Title: X-prolyl aminopeptidase 1 (XPNPEP1) in Felis catus [A0ABI7W044]

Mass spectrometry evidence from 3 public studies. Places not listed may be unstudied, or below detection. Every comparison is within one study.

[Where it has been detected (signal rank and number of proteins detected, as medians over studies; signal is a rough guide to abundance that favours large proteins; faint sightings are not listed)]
renal cortex [#460 of 2600 (1 study)]
renal medulla [#600 of 2400 (1 study)]
oocytes [#1100 of 3200 (1 study)]
connective tissue [#1100 of 1800 (1 study)]